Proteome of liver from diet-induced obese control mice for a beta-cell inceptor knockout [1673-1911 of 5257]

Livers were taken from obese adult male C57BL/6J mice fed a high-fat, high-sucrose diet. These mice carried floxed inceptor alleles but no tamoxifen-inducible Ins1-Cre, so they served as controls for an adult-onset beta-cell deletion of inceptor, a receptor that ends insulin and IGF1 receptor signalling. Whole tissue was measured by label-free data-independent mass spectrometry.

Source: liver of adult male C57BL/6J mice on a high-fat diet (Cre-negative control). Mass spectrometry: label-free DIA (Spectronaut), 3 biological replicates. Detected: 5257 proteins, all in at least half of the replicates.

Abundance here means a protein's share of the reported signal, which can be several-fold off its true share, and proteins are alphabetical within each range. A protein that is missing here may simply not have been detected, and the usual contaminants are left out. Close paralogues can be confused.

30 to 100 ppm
• Aacs [Q9D2R0]
• Abcc2 [Q8VI47]
• Abce1 [P61222]
• Abcf1 [Q6P542]
• Abhd15 [Q5F2F2]
• Acacb [E9Q4Z2]
• Acap2 [Q6ZQK5]
• Acp1 [Q561M1]
• Actr1a [P61164]
• Add3 [Q9QYB5]
• Ahsa1 [Q8BK64]
• Aifm2 [Q8BUE4]
• Ambp [Q07456]
• Ap1b1 [O35643]
• Apool [Q78IK4]
• Arfgap2 [Q99K28]
• Arfgef1 [G3X9K3]
• Arfip1 [G5E8V9]
• Arhgef18 [Q6P9R4]
• Arl8b [Q9CQW2]
• Arsb [P50429]
• Aspa [Q8R3P0]
• Atp1b1 [P14094]
• Atp6v1e1 [P50518]
• Bag3 [Q9JLV1]
• Bles03 [Q8VD62]
• Bpgm [P15327]
• Cad [B2RQC6]
• Cand1 [Q6ZQ38]
• Capns1 [O88456]
• Cd200 [O54901]
• Cds2 [Q99L43]
• Cert1 [Q9EQG9]
• Ces1e [Q64176]
• Cfh [P06909]
• Chchd3 [Q9CRB9]
• Chkb [O55229]
• Ciao3 [Q7TMW6]
• Clic6 [Q8BHB9]
• Clptm1 [Q8VBZ3]
• Clybl [Q8R4N0]
• Cnot1 [Q6ZQ08]
• Col18a1 [P39061]
• Crk [Q64010]
• Cyp2d9 [P11714]
• Dcps [Q9DAR7]
• Dcun1d4 [Q8CCA0]
• Derl2 [Q8BNI4]
• Dhrs3 [O88876]
• Dhx15 [O35286]
• Dlat [Q8BMF4]
• Dnaja3 [Q99M87]
• Dnajc19 [Q9CQV7]
• Dnm1 [P39053]
• Dusp23 [Q6NT99]
• Dync1i1 [O88485]
• Ecsit [A0A0R4J174]
• Ei24 [Q61070]
• Eif4g2 [Q62448]
• Elp2 [Q91WG4]
• Eml3 [Q8VC03]
• Epb41l3 [Q9WV92]
• Eps15 [P42567]
• Eps8l2 [Q99K30]
• Etnppl [Q8BWU8]
• Extl2 [Q9ES89]
• F12 [Q80YC5]
• Fahd1 [Q8R0F8]
• Fam98a [Q3TJZ6]
• Fam98b [Q80VD1]
• Fau [P62862]
• Fbxo3 [Q9DC63]
• Fetub [Q9QXC1]
• Fgd4 [Q91ZT5]
• Flna [Q8BTM8]
• Fnta [Q61239]
• G6pdx [Q00612]
• Gaa [P70699]
• Ghitm [Q91VC9]
• Glyctk [A0A0R4J1H2]
• Gorasp2 [Q99JX3]
• Gphn [A0JNY3]
• Grb14 [Q9JLM9]
• Grb2 [Q60631]
• Gsdmd [Q9D8T2]
• Gusb [P12265]
• Hax1 [O35387]
• Hgs [Q99LI8]
• Hnrnpdl [Q9Z130]
• Hspb8 [Q9JK92]
• Idh3b [Q91VA7]
• Ighm [P01872]
• Insr [P15208]
• Iqgap1 [Q9JKF1]
• Isoc1 [Q91V64]
• Kif1b [Q60575]
• Kpna3 [O35344]
• Lamtor5 [Q9D1L9]
• Lars1 [Q8BMJ2]
• Lasp1 [Q61792]
• Lclat1 [Q3UN02]
• Lcmt1 [A0A0U1RNF2]
• Llgl2 [Q3TJ91]
• Macrod1 [Q922B1]
• Manf [Q9CXI5]
• Map2k3 [O09110]
• Map4 [E9PZ43]
• Mbnl2 [Q8C181]
• MGI:1914540 [Q9CRC3]
• Mia2 [Q91ZV0]
• Miga2 [Q8BK03]
• Mmab [Q9D273]
• Mrc1 [Q61830]
• Mrpl13 [Q9D1P0]
• Mrpl15 [Q9CPR5]
• Mrpl16 [Q99N93]
• Mrpl39 [Q9JKF7]
• Mtif2 [Q91YJ5]
• Mtnd4 [P03911]
• Naa15 [G3X8Y3]
• Nat2 [P50295]
• Nceh1 [Q8BLF1]
• Ndufaf4 [Q9D1H6]
• Ndufs7 [Q9DC70]
• Nelfa [Q8BG30]
• Nherf1 [P70441]
• Nmt1 [O70310]
• Npc2 [Q9Z0J0]
• Nptn [P97300]
• Nras [P08556]
• Nsf [P46460]
• Nubpl [Q9CWD8]
• Nudt21 [Q9CQF3]
• Nup205 [A0A0J9YUD5]
• Ogdh [Q60597]
• Opa3 [Q505D7]
• Otulin [Q3UCV8]
• Oxnad1 [Q8VE38]
• Pabpc4 [A3KFU5]
• Pank1 [Q8K4K6]
• Pcmt1 [P23506]
• Pcnp [Q6P8I4]
• Pcyt1a [P49586]
• Pfkl [P12382]
• Phkb [Q7TSH2]
• Pik3ap1 [Q9EQ32]
• Plg [P20918]
• Plrg1 [Q922V4]
• Plxna1 [P70206]
• Plxnb2 [B2RXS4]
• Pml [Q60953]
• Pmpcb [Q9CXT8]
• Pon2 [Q62086]
• Ppid [Q9CR16]
• Ppox [P51175]
• Ppp1ca [P62137]
• Ppp1cb [P62141]
• Ppp2r5a [Q6PD03]
• Ppt1 [O88531]
• Prkar1a [Q9DBC7]
• Prkar2a [A0A0A6YX73]
• Prpf19 [Q99KP6]
• Prpf8 [Q99PV0]
• Prps1 [Q9D7G0]
• Psma1 [Q9R1P4]
• Psmc6 [P62334]
• Psmd13 [Q9WVJ2]
• Ptges2 [Q8BWM0]
• Ptpn11 [P35235]
• Puf60 [Q3UEB3]
• Rab5b [P61021]
• Rabif [Q91X96]
• Ralb [Q9JIW9]
• Ranbp1 [P34022]
• Raver1 [Q9CW46]
• Rbbp7 [Q60973]
• Rbm22 [Q8BHS3]
• Rbx1 [P62878]
• Rdh14 [Q9ERI6]
• Rdh16f2 [Q8K3M1]
• Repin1 [Q5U4E2]
• Rfk [Q8CFV9]
• Rpl22l1 [Q9D7S7]
• S100a13 [P97352]
• Sap18 [O55128]
• Sart3 [Q9JLI8]
• Scrn2 [Q8VCA8]
• Sdf2 [Q9DCT5]
• Sec16a [E9QAT4]
• Septin11 [A0A0J9YUL3]
• Serpina1b [P22599]
• Sgk2 [Q9QZS5]
• Sh3bgrl2 [Q8BG73]
• Sh3glb1 [Q9JK48]
• Skic8 [Q9ERF3]
• Slc25a12 [Q8BH59]
• Slc25a42 [Q8R0Y8]
• Slc35a3 [E9Q3V2]
• Sltm [Q8CH25]
• Snrnp200 [Q6P4T2]
• Snrnp70 [Q62376]
• Sntb1 [Q99L88]
• Snx9 [Q91VH2]
• Sod3 [O09164]
• Sorbs2 [Q3UTJ2]
• Sqstm1 [Q64337]
• Sra1 [Q80VJ2]
• Srgap2 [A0A087WNM1]
• Sri [Q6P069]
• Srp68 [Q8BMA6]
• Stag2 [O35638]
• Steap3 [E9QN92]
• Steap4 [Q923B6]
• Sts [P50427]
• Syncrip [Q7TMK9]
• Tcerg1 [Q8CGF7]
• Tcn2 [O88968]
• Timm10 [P62073]
• Tinagl1 [Q99JR5]
• Tjp1 [B9EHJ3]
• Tmem9b [Q9JJR8]
• Tpm4 [Q6IRU2]
• Trappc11 [B2RXC1]
• Tsc22d1 [P62500]
• Tsnax [Q9QZE7]
• Ttll12 [Q3UDE2]
• Tubb5 [P99024]
• Tubg1 [P83887]
• Tvp23b [Q9D8T4]
• Ubr4 [A2AN08]
• Uchl5 [Q9WUP7]
• Upf1 [Q9EPU0]
• Usp47 [Q8BY87]
• Vnn1 [Q9Z0K8]
• Vps36 [Q91XD6]
• Vps4b [P46467]
• Washc5 [Q8C2E7]
• Wipf1 [Q8K1I7]
• Ywhag [P61982]